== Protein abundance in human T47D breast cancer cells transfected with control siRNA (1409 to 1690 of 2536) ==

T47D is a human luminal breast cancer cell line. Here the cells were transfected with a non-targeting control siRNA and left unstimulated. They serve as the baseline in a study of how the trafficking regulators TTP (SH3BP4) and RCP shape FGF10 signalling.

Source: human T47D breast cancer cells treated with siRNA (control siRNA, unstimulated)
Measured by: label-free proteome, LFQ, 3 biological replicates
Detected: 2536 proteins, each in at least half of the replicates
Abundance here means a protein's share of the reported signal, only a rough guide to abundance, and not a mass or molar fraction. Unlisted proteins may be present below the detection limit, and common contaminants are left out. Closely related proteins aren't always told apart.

IFITM3 (Interferon-induced transmembrane protein 3): 69 ppm, detected in 2 of 3; TRMT1 (tRNA (guanine(26)-N(2))-dimethyltransferase): 69 ppm; USP15 (Ubiquitin carboxyl-terminal hydrolase 15): 68 ppm; AKAP13 (A-kinase anchor protein 13): 68 ppm; DDX42 (ATP-dependent RNA helicase DDX42): 68 ppm; DAD1 (Dolichyl-diphosphooligosaccharide--protein glycosyltransferase subunit DAD1): 68 ppm; SCRN1 (Secernin-1): 68 ppm; SAR1A (Small COPII coat GTPase SAR1A): 68 ppm; UFL1 (E3 UFM1-protein ligase 1): 68 ppm; SPR (Sepiapterin reductase): 68 ppm; CPSF7 (Cleavage and polyadenylation specificity factor subunit 7): 68 ppm; SMU1 (WD40 repeat-containing protein SMU1): 68 ppm; TM9SF2 (Transmembrane 9 superfamily member 2): 68 ppm; PEA15 (Astrocytic phosphoprotein PEA-15): 68 ppm; GGH (Gamma-glutamyl hydrolase): 67 ppm; SNU13 (NHP2-like protein 1): 67 ppm; LYPLA1 (Acyl-protein thioesterase 1): 67 ppm; EMC1 (ER membrane protein complex subunit 1): 67 ppm; YTHDF2 (YTH domain-containing family protein 2): 67 ppm.
FKBP1A (Peptidyl-prolyl cis-trans isomerase FKBP1A): 67 ppm; OPA1 (Dynamin-like GTPase OPA1, mitochondrial): 67 ppm; NXN (Nucleoredoxin): 67 ppm; ARFGAP1 (ADP-ribosylation factor GTPase-activating protein 1): 67 ppm; OGT (UDP-N-acetylglucosamine--peptide N-acetylglucosaminyltransferase 110 kDa subunit): 67 ppm; IST1 (IST1 homolog): 67 ppm; NUP43 (Nucleoporin Nup43): 67 ppm; CYRIB (CYFIP-related Rac1 interactor B): 67 ppm; UFC1 (Ubiquitin-fold modifier-conjugating enzyme 1): 66 ppm; PRPF31 (U4/U6 small nuclear ribonucleoprotein Prp31): 66 ppm; NRBP1 (Nuclear receptor-binding protein): 66 ppm; UAP1 (UDP-N-acetylhexosamine pyrophosphorylase): 66 ppm; OGFR (Opioid growth factor receptor): 66 ppm; NSDHL (Sterol-4-alpha-carboxylate 3-dehydrogenase, decarboxylating): 65 ppm; CIAPIN1 (Anamorsin): 65 ppm; CRIP2 (Cysteine-rich protein 2): 65 ppm; THUMPD1 (THUMP domain-containing protein 1): 65 ppm; AGFG1 (Arf-GAP domain and FG repeat-containing protein 1): 65 ppm; HIBCH (3-hydroxyisobutyryl-CoA hydrolase, mitochondrial): 65 ppm.
NAPRT (Nicotinate phosphoribosyltransferase): 65 ppm; CTPS2 (CTP synthase 2): 65 ppm; RAB1A (Ras-related protein Rab-1A): 65 ppm; APOO (MICOS complex subunit MIC26): 65 ppm; CHERP (Calcium homeostasis endoplasmic reticulum protein): 65 ppm; CHCHD3 (MICOS complex subunit MIC19): 65 ppm; POLDIP2 (Polymerase delta-interacting protein 2): 64 ppm; ABHD10 (Palmitoyl-protein thioesterase ABHD10, mitochondrial): 64 ppm; ATPAF1 (ATP synthase mitochondrial F1 complex assembly factor 1): 64 ppm, detected in 2 of 3; SYPL1 (Synaptophysin-like protein 1): 64 ppm, detected in 2 of 3; MRPL9 (Large ribosomal subunit protein bL9m): 64 ppm; HDAC2 (Histone deacetylase 2): 64 ppm; GOLGB1 (Golgin subfamily B member 1): 64 ppm; POLD2 (DNA polymerase delta subunit 2): 64 ppm; HBS1L (HBS1-like protein): 64 ppm; HDAC1 (Histone deacetylase 1): 64 ppm; GINS3 (DNA replication complex GINS protein PSF3): 64 ppm; NFS1 (Cysteine desulfurase): 64 ppm; U2SURP (U2 snRNP-associated SURP motif-containing protein): 64 ppm.
FERMT2 (Fermitin family homolog 2): 64 ppm; TP53I3 (Quinone oxidoreductase PIG3): 64 ppm; MRPL43 (Large ribosomal subunit protein mL43): 63 ppm; PPP6R3 (Serine/threonine-protein phosphatase 6 regulatory subunit 3): 63 ppm; NDUFB9 (NADH dehydrogenase [ubiquinone] 1 beta subcomplex subunit 9): 63 ppm; SART3 (Spliceosome associated factor 3, U4/U6 recycling protein): 63 ppm; PRPS1/PRPS1L1 (Ribose-phosphate pyrophosphokinase 1): 63 ppm; IGBP1 (Immunoglobulin-binding protein 1): 63 ppm; NDUFS4 (NADH dehydrogenase [ubiquinone] iron-sulfur protein 4, mitochondrial): 63 ppm; UBAP2 (Ubiquitin-associated protein 2): 63 ppm; STK26 (Serine/threonine-protein kinase 26): 62 ppm; TIAL1 (Nucleolysin TIAR): 62 ppm; USP39 (Ubiquitin carboxyl-terminal hydrolase 39): 62 ppm; LUC7L3 (Luc7-like protein 3): 62 ppm; HGS (Hepatocyte growth factor-regulated tyrosine kinase substrate): 62 ppm; ACTC1/ACTA1/ACTA2/… (Actin, alpha cardiac muscle 1): 62 ppm; KLC1 (Kinesin light chain 1): 61 ppm; BIN1 (Myc box-dependent-interacting protein 1): 61 ppm; SH3GLB2 (Endophilin-B2): 61 ppm.
RNF20 (E3 ubiquitin-protein ligase BRE1A): 61 ppm; PDXDC1 (Pyridoxal-dependent decarboxylase domain-containing protein 1): 61 ppm; SUMO1 (Small ubiquitin-related modifier 1): 61 ppm; TNKS1BP1 (182 kDa tankyrase-1-binding protein): 61 ppm; SF3B5 (Splicing factor 3B subunit 5): 61 ppm; ARHGAP18 (Rho GTPase-activating protein 18): 61 ppm; RABGGTB (Geranylgeranyl transferase type-2 subunit beta): 61 ppm; CHCHD2/CHCHD2P9 (Coiled-coil-helix-coiled-coil-helix domain-containing protein 2): 61 ppm; STXBP1 (Syntaxin-binding protein 1): 60 ppm; ANKFY1 (Rabankyrin-5): 60 ppm; LAMTOR1 (Ragulator complex protein LAMTOR1): 60 ppm; PYGB (Glycogen phosphorylase, brain form): 60 ppm; PACSIN3 (Protein kinase C and casein kinase substrate in neurons protein 3): 60 ppm; GCLM (Glutamate--cysteine ligase regulatory subunit): 60 ppm; CCDC6 (Coiled-coil domain-containing protein 6): 60 ppm; THRAP3 (Thyroid hormone receptor-associated protein 3): 60 ppm; PPCS (Phosphopantothenate--cysteine ligase): 60 ppm; DECR1 (2,4-dienoyl-CoA reductase [(3E)-enoyl-CoA-producing], mitochondrial): 60 ppm; CYFIP1 (Cytoplasmic FMR1-interacting protein 1): 59 ppm.
MTHFD1L (Monofunctional C1-tetrahydrofolate synthase, mitochondrial): 59 ppm; IGF1R (Insulin-like growth factor 1 receptor): 59 ppm; IMPA1 (Inositol monophosphatase 1): 59 ppm; CDK6 (Cyclin-dependent kinase 6): 59 ppm; IFI30 (Gamma-interferon-inducible lysosomal thiol reductase): 59 ppm, detected in 2 of 3; PRPSAP1 (Phosphoribosyl pyrophosphate synthase-associated protein 1): 59 ppm; PPP2R1B (Serine/threonine-protein phosphatase 2A 65 kDa regulatory subunit A beta isoform): 58 ppm; PPP1R7 (Protein phosphatase 1 regulatory subunit 7): 58 ppm, detected in 2 of 3; ENAH (Protein enabled homolog): 58 ppm; NUP50 (Nuclear pore complex protein Nup50): 58 ppm; NPC1 (NPC intracellular cholesterol transporter 1): 58 ppm; SQOR (Sulfide:quinone oxidoreductase, mitochondrial): 58 ppm; GORASP2 (Golgi reassembly-stacking protein 2): 57 ppm; RHOA (Transforming protein RhoA): 57 ppm, detected in 2 of 3; THOC2 (THO complex subunit 2): 57 ppm; ELP2 (Elongator complex protein 2): 57 ppm; LZIC (Protein LZIC): 57 ppm; DCTPP1 (dCTP pyrophosphatase 1): 57 ppm; NOL3 (Nucleolar protein 3): 57 ppm.
RBM27 (RNA-binding protein 27): 57 ppm, detected in 2 of 3; EIF3K (Eukaryotic translation initiation factor 3 subunit K): 57 ppm; ESD (S-formylglutathione hydrolase): 57 ppm; HSPA14 (Heat shock 70 kDa protein 14): 57 ppm; PFDN4 (Prefoldin subunit 4): 57 ppm; AP2S1 (AP-2 complex subunit sigma): 57 ppm; UBLCP1 (Ubiquitin-like domain-containing CTD phosphatase 1): 56 ppm; CDK9 (Cyclin-dependent kinase 9): 56 ppm; NT5DC1 (5'-nucleotidase domain-containing protein 1): 56 ppm; FLYWCH2 (FLYWCH family member 2): 56 ppm; PSMD10 (26S proteasome non-ATPase regulatory subunit 10): 56 ppm; MRPL37 (Large ribosomal subunit protein mL37): 56 ppm; RAP1GDS1 (Rap1 GTPase-GDP dissociation stimulator 1): 56 ppm; GTPBP1 (GTP-binding protein 1): 56 ppm; GRWD1 (Glutamate-rich WD repeat-containing protein 1): 56 ppm; HLTF (Helicase-like transcription factor): 56 ppm; PPIL1 (Peptidyl-prolyl cis-trans isomerase-like 1): 56 ppm; XPO7 (Exportin-7): 55 ppm; CD2AP (CD2-associated protein): 55 ppm.
ADK (Adenosine kinase): 55 ppm; AAAS (Aladin): 55 ppm; RPAP3 (RNA polymerase II-associated protein 3): 55 ppm; SQSTM1 (Sequestosome-1): 55 ppm; DIABLO (Diablo IAP-binding mitochondrial protein): 55 ppm; RMDN1 (Regulator of microtubule dynamics protein 1): 55 ppm; ZW10 (Centromere/kinetochore protein zw10 homolog): 55 ppm; MRPS22 (Small ribosomal subunit protein mS22): 55 ppm; FUS (RNA-binding protein FUS): 55 ppm, detected in 2 of 3; EIF2B4 (Translation initiation factor eIF2B subunit delta): 55 ppm; GNAS (Guanine nucleotide-binding protein G(s) subunit alpha isoforms short): 54 ppm; THYN1 (Thymocyte nuclear protein 1): 54 ppm; NUP62 (Nuclear pore glycoprotein p62): 54 ppm, detected in 2 of 3; NDUFA3 (NADH dehydrogenase [ubiquinone] 1 alpha subcomplex subunit 3): 54 ppm; UBTF (Nucleolar transcription factor 1): 54 ppm; ITGA1 (Integrin alpha-1): 54 ppm; SLC35A4 (SLC35A4 upstream open reading frame protein): 54 ppm; CMTR1 (Cap-specific mRNA (nucleoside-2'-O-)-methyltransferase 1): 54 ppm; ARL1 (ADP-ribosylation factor-like protein 1): 54 ppm.
GSTT2B/GSTT2 (Glutathione S-transferase theta-2B): 54 ppm; STT3B (Dolichyl-diphosphooligosaccharide--protein glycosyltransferase subunit STT3B): 54 ppm; HINT2 (Adenosine 5'-monophosphoramidase HINT2): 54 ppm; GINS4 (DNA replication complex GINS protein SLD5): 54 ppm; MIX23 (Protein MIX23): 54 ppm; YRDC (Threonylcarbamoyl-AMP synthase): 54 ppm; KYAT3 (Kynurenine--oxoglutarate transaminase 3): 54 ppm; EBNA1BP2 (Probable rRNA-processing protein EBP2): 54 ppm; OCIAD1 (OCIA domain-containing protein 1): 54 ppm; GTPBP4 (GTP-binding protein 4): 54 ppm; VAMP3 (Vesicle-associated membrane protein 3): 54 ppm; DDAH2 (Putative hydrolase DDAH2): 53 ppm; ACBD3 (Golgi resident protein GCP60): 53 ppm; UCK2 (Uridine-cytidine kinase 2): 53 ppm; CIRBP (Cold-inducible RNA-binding protein): 53 ppm; STAM (Signal transducing adapter molecule 1): 53 ppm; DAB2 (Disabled homolog 2): 53 ppm; NUP133 (Nuclear pore complex protein Nup133): 53 ppm; AASDHPPT (L-aminoadipate-semialdehyde dehydrogenase-phosphopantetheinyl transferase): 53 ppm.
SORT1 (Sortilin): 53 ppm; LAMTOR5 (Ragulator complex protein LAMTOR5): 53 ppm; P4HA1 (Prolyl 4-hydroxylase subunit alpha-1): 53 ppm; TMED4 (Transmembrane emp24 domain-containing protein 4): 53 ppm; ACY1 (Aminoacylase-1): 53 ppm; RAB21 (Ras-related protein Rab-21): 52 ppm, detected in 2 of 3; HNRNPDL (Heterogeneous nuclear ribonucleoprotein D-like): 52 ppm; SNRPG/SNRPGP15 (Small nuclear ribonucleoprotein G): 52 ppm, detected in 2 of 3; AKAP8L (A-kinase anchor protein 8-like): 52 ppm; TMEM263 (Transmembrane protein 263): 52 ppm; HDHD5 (Haloacid dehalogenase-like hydrolase domain-containing 5): 52 ppm; LSM8 (U6 snRNA-associated Sm-like protein LSm8): 52 ppm, detected in 2 of 3; MRPL47 (Large ribosomal subunit protein uL29m): 52 ppm; DNM1 (Dynamin-1): 52 ppm; DNAJC2 (DnaJ homolog subfamily C member 2): 52 ppm; SHOC2 (Leucine-rich repeat protein SHOC-2): 52 ppm; KIFBP (KIF-binding protein): 52 ppm; SUMF2 (Inactive C-alpha-formylglycine-generating enzyme 2): 52 ppm; MTRR (Methionine synthase reductase): 52 ppm.
NDUFAF4 (NADH dehydrogenase [ubiquinone] 1 alpha subcomplex assembly factor 4): 52 ppm; ARFGAP2 (ADP-ribosylation factor GTPase-activating protein 2): 52 ppm; CTSZ (Cathepsin Z): 52 ppm; MCMBP (Mini-chromosome maintenance complex-binding protein): 51 ppm; IL18 (Interleukin-18): 51 ppm, detected in 2 of 3; YBX3 (Y-box-binding protein 3): 51 ppm; PEF1 (Peflin): 51 ppm; HK2 (Hexokinase-2): 51 ppm; GNL3 (Guanine nucleotide-binding protein-like 3): 51 ppm; NUDCD1 (NudC domain-containing protein 1): 51 ppm; LIG3 (DNA ligase 3): 51 ppm; RAD21 (Double-strand-break repair protein rad21 homolog): 51 ppm; FKBP15 (FK506-binding protein 15): 51 ppm; RALB (Ras-related protein Ral-B): 51 ppm; EIF2AK2 (Interferon-induced, double-stranded RNA-activated protein kinase): 51 ppm; LACTB2 (Endoribonuclease LACTB2): 51 ppm; CASK (Peripheral plasma membrane protein CASK): 51 ppm; MAP1S (Microtubule-associated protein 1S): 50 ppm; ACOT9 (Acyl-coenzyme A thioesterase 9, mitochondrial): 50 ppm.
GCLC (Glutamate--cysteine ligase catalytic subunit): 50 ppm; ACOT13 (Acyl-coenzyme A thioesterase 13): 50 ppm; NDUFB4 (NADH dehydrogenase [ubiquinone] 1 beta subcomplex subunit 4): 50 ppm; RIMOC1 (RAB7A-interacting MON1-CCZ1 complex subunit 1): 50 ppm; TNPO2 (Transportin-2): 50 ppm; FAH (Fumarylacetoacetase): 50 ppm; DCUN1D1 (DCN1-like protein 1): 50 ppm; DCTN3 (Dynactin subunit 3): 50 ppm; NCKAP1 (Nck-associated protein 1): 50 ppm; ACSL4 (Long-chain-fatty-acid--CoA ligase 4): 50 ppm; TIMM8A (Mitochondrial import inner membrane translocase subunit Tim8 A): 50 ppm; TMEM109 (Voltage-gated monoatomic cation channel TMEM109): 50 ppm; TTC38 (Tetratricopeptide repeat protein 38): 49 ppm; NCSTN (Nicastrin): 49 ppm; PYCR2 (Pyrroline-5-carboxylate reductase 2): 49 ppm; NELFB (Negative elongation factor B): 49 ppm; ACSL1 (Long-chain-fatty-acid--CoA ligase 1): 49 ppm; EFL1 (Elongation factor-like GTPase 1): 49 ppm; TST (Thiosulfate sulfurtransferase): 49 ppm.
SEC24D (Protein transport protein Sec24D): 49 ppm; COA3 (Cytochrome c oxidase assembly factor 3 homolog, mitochondrial): 49 ppm; SSU72 (RNA polymerase II subunit A C-terminal domain phosphatase SSU72): 49 ppm; ACAA1 (3-ketoacyl-CoA thiolase, peroxisomal): 49 ppm; TBCE (Tubulin-specific chaperone E): 49 ppm; RFC1 (Replication factor C subunit 1): 49 ppm; ARF6 (ADP-ribosylation factor 6): 49 ppm; DRAP1 (Dr1-associated corepressor): 49 ppm; PARVA (Alpha-parvin): 49 ppm; UBA5 (Ubiquitin-like modifier-activating enzyme 5): 49 ppm; NDUFS7 (NADH dehydrogenase [ubiquinone] iron-sulfur protein 7, mitochondrial): 49 ppm; NUP98 (Nuclear pore complex protein Nup98-Nup96): 48 ppm; NDUFA12 (NADH dehydrogenase [ubiquinone] 1 alpha subcomplex subunit 12): 48 ppm; EML4 (Echinoderm microtubule-associated protein-like 4): 48 ppm; GFUS (GDP-L-fucose synthase): 48 ppm; VPS28 (Vacuolar protein sorting-associated protein 28 homolog): 48 ppm; ATP11A (Phospholipid-transporting ATPase IH): 48 ppm, detected in 2 of 3; FAM98A (Protein FAM98A): 48 ppm; VPS4B (Vacuolar protein sorting-associated protein 4B): 48 ppm.
PPFIA1 (Liprin-alpha-1): 48 ppm; SYMPK (Symplekin): 48 ppm; PRCP (Lysosomal Pro-X carboxypeptidase): 48 ppm; BCKDHA (2-oxoisovalerate dehydrogenase subunit alpha, mitochondrial): 48 ppm; MEMO1 (Protein MEMO1): 47 ppm; ERLIN1 (Erlin-1): 47 ppm; ATP2B1 (Plasma membrane calcium-transporting ATPase 1): 47 ppm; FBXO22 (F-box only protein 22): 47 ppm; RBM47 (RNA-binding protein 47): 47 ppm; DR1 (Protein Dr1): 47 ppm; NDUFB8 (NADH dehydrogenase [ubiquinone] 1 beta subcomplex subunit 8, mitochondrial): 47 ppm; GCHFR (GTP cyclohydrolase 1 feedback regulatory protein): 47 ppm; PDLIM7 (PDZ and LIM domain protein 7): 47 ppm; EIF2B5 (Translation initiation factor eIF2B subunit epsilon): 47 ppm; RTL8C/RTL8B/RTL8A (Retrotransposon Gag-like protein 8C): 47 ppm; IDH3G (Isocitrate dehydrogenase [NAD] subunit gamma, mitochondrial): 47 ppm; PSPC1 (Paraspeckle component 1): 47 ppm; SFXN3 (Sideroflexin-3): 47 ppm, detected in 2 of 3; UBE2V2 (Ubiquitin-conjugating enzyme E2 variant 2): 47 ppm, detected in 2 of 3.
MRPL44 (Large ribosomal subunit protein mL44): 47 ppm; PDE3A (cGMP-inhibited 3',5'-cyclic phosphodiesterase 3A): 47 ppm; MTX1 (Metaxin-1): 46 ppm; PPIH (Peptidyl-prolyl cis-trans isomerase H): 46 ppm; ZNF622 (Cytoplasmic 60S subunit biogenesis factor ZNF622): 46 ppm; MRPL1 (Large ribosomal subunit protein uL1m): 46 ppm; KDM1A (Lysine-specific histone demethylase 1A): 46 ppm; GYG1 (Glycogenin-1): 46 ppm; NCAPH (Condensin complex subunit 2): 46 ppm; TOP1 (DNA topoisomerase 1): 46 ppm; SUGT1 (Protein SGT1 homolog): 46 ppm; EHD4 (EH domain-containing protein 4): 46 ppm; PSIP1 (PC4 and SFRS1-interacting protein): 46 ppm; MTOR (Serine/threonine-protein kinase mTOR): 46 ppm; VAV2 (Guanine nucleotide exchange factor VAV2): 46 ppm; TIMM10 (Mitochondrial import inner membrane translocase subunit Tim10): 46 ppm.